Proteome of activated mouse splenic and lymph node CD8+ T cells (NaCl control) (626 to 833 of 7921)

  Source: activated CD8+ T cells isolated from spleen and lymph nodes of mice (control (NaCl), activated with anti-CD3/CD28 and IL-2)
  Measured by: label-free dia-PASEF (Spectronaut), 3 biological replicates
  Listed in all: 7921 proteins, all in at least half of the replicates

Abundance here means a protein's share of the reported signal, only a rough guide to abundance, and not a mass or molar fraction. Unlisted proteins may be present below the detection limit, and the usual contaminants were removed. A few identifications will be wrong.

Dnajc9: 0.035%; Gbp2: 0.035%; Parp1: 0.034%; Aldh9a1: 0.034%; Pdia4: 0.034%; Dcps: 0.034%; Ddx46: 0.034%; Slc3a2: 0.034%; Hadha: 0.034%; Rpl36a: 0.034%; Khdrbs1: 0.034%; Trmt112: 0.034%; Iqgap1: 0.034%; Rbm17: 0.034%; Copb2: 0.034%; Arhgef1: 0.034%; Dynll1: 0.034%; Nfkb1: 0.034%; Znf207: 0.034%; Vdac1: 0.034%.
Sf3b3: 0.034%; Dpysl2: 0.033%; Prrc2c: 0.033%; Ncbp1: 0.033%; Kpna4: 0.033%; Tln1: 0.033%; Hars1: 0.033%; Smarca5: 0.033%; Rbm14: 0.033%; Ppp2r2a: 0.033%; Gnpat: 0.033%; Ilf3: 0.033%; Rab11b: 0.033%; Bop1: 0.033%; Myg1: 0.033%; Ide: 0.033%; Gnl3: 0.033%; Srsf4: 0.033%; Srsf2: 0.033%; Tomm22: 0.033%.
Eif4g2: 0.033%; Iars1: 0.033%; Tcea1: 0.033%; Actl6a: 0.033%; Tubb2a: 0.033%; Elob: 0.033%; Sars: 0.032%; Dctn2: 0.032%; Fau: 0.032%; Nup50: 0.032%; Agfg1: 0.032%; Eef1e1: 0.032%; Hspa14: 0.032%; Eif3j1: 0.032%; Rrm2: 0.032%; Rcc1: 0.032%; Pdhb: 0.032%; Psmd7: 0.032%; Mtpn: 0.032%; Rrs1: 0.032%.
Galk1: 0.032%; Znrd2: 0.032%; G6pdx: 0.032%; Wdr43: 0.032%; Sgta: 0.032%; U2surp: 0.032%; Wars1: 0.032%; Safb: 0.032%; Rab7a: 0.031%; Nampt: 0.031%; Etfb: 0.031%; Zyx: 0.031%; Ddb1: 0.031%; Nip7: 0.031%; Sod2: 0.031%; Sfr1: 0.031%; Raver1: 0.031%; Rel: 0.031%; Psmd14: 0.031%; Tnpo1: 0.031%.
Ncapd2: 0.031%; Dhfr: 0.031%; Irf4: 0.031%; Psph: 0.031%; Csrp1: 0.03%; Farsb: 0.03%; Txn2: 0.03%; Pfdn1: 0.03%; Larp4: 0.03%; Chd4: 0.03%; Endog: 0.03%; Atp2a2: 0.03%; Ppm1g: 0.03%; Rps21: 0.03%; H2-K1: 0.03%; Hdac2: 0.03%; Rnmt: 0.03%; Rhoa: 0.03%; Canx: 0.03%; Sf3a3: 0.03%.
Sf3b4: 0.03%; Usp39: 0.03%; Psma3: 0.03%; Fam107b: 0.03%; Chordc1: 0.03%; Cnpy2: 0.03%; Ahnak: 0.03%; Raly: 0.03%; Utp3: 0.029%; Cox5a: 0.029%; Rps27l: 0.029%; Ipo9: 0.029%; Snrpd2: 0.029%; Nudcd2: 0.029%; Nup98: 0.029%; Nmt1: 0.029%; Uchl3: 0.029%; Acaa2: 0.029%; Prmt5: 0.029%; Upf1: 0.029%.
Son: 0.029%; Cse1l: 0.029%; Hirip3: 0.029%; Acot7: 0.029%; Ndufab1: 0.029%; Clpp: 0.029%; Prdx5: 0.029%; Erp29: 0.029%; Fip1l1: 0.029%; Uqcrb: 0.029%; Ptpa: 0.029%; Rnh1: 0.028%; Vdac2: 0.028%; Fkbp2: 0.028%; Cdk2: 0.028%; Rpl35a: 0.028%; Cox6c: 0.028%; Hsc70t: 0.028%; Itpa: 0.028%; Rbm39: 0.028%.
Thumpd1: 0.028%; Magoh: 0.028%; Pdcd11: 0.028%; Pcnp: 0.028%; Psmd9: 0.028%; Thop1: 0.028%; Septin9: 0.028%; Smc2: 0.028%; Rad23b: 0.028%; Cdc42: 0.028%; Wdr75: 0.028%; Acat1: 0.028%; Utp15: 0.028%; Ubqln1: 0.028%; Ass1: 0.028%; Psmb7: 0.028%; Suclg1: 0.028%; Nup133: 0.028%; Sf3b1: 0.028%; Ranbp3: 0.028%.
Sf3a1: 0.028%; Sec13: 0.028%; Supt5h: 0.028%; Gm5124: 0.028%; Vbp1: 0.027%; Septin6: 0.027%; Stk24: 0.027%; Pin1: 0.027%; Timm44: 0.027%; Cops3: 0.027%; Nup62: 0.027%; Tpp2: 0.027%; Psmd13: 0.027%; Srrt: 0.027%; Immt: 0.027%; Mogs: 0.027%; Rnps1: 0.027%; Acadl: 0.027%; Slx9: 0.027%; Eif1ax: 0.027%.
Actn1: 0.027%; Pfkl: 0.027%; Septin1: 0.027%; Edf1: 0.027%; Arf4: 0.027%; Rbm19: 0.027%; Sae1: 0.027%; Atp5mg: 0.027%; Oxsr1: 0.027%; Pycr2: 0.027%; G3bp2: 0.027%; Srrm1: 0.027%; Timm13: 0.027%; Psmb4: 0.027%; Gtf3c4: 0.027%; Vasp: 0.027%; Rfc2: 0.027%; Cope: 0.027%; Tuba4a: 0.027%; Snx5: 0.027%.
Wipf1: 0.026%; Bin2: 0.026%; Tuba1c: 0.026%; Rae1: 0.026%; Wdr77: 0.026%; Chmp4b: 0.026%; Atp6v1g1: 0.026%; Taldo1: 0.026%.